**EIF3k (CELE_T16G1.9), Caenorhabditis elegans [Q9U367]**

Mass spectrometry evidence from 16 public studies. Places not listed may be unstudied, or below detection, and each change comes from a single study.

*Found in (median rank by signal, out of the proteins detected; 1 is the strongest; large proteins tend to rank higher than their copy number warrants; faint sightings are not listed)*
young adult  no. 1400 of 5200 (2 studies, 1000 to 1900)
larva  no. 1200 of 3300 (1 study)
dauer larva  no. 1400 of 3100 (1 study)
whole animal  no. 1800 of 5000 (3 studies, 1800 to 2100)
whole organism  no. 2400 of 4500 (5 studies, 2100 to 2600)
whole body  no. 2900 of 5100 (4 studies, 2100 to 3300)

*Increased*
insoluble fraction of lysate from non-synchronized hsp-17 deletion Caenorhabditis elegans heated at 37 °C; added Sip1 vs no added chaperone: 2.9-fold (n=4)

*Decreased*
soluble fraction of lysate from non-synchronized hsp-17 deletion Caenorhabditis elegans heated at 37 °C; added Sip1 vs no added chaperone: 3.4-fold (n=4)

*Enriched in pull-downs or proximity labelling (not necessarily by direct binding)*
antiserum co-immunoprecipitations from lysate of mixed-stage Caenorhabditis elegans worms; Sip1 pull-down vs pre-immune serum control, at 37 °C: 2.6-fold (n=3)
antiserum co-immunoprecipitations from lysate of mixed-stage Caenorhabditis elegans worms; Hsp16.2 pull-down vs pre-immune serum control, at 37 °C: 2.8-fold (n=3)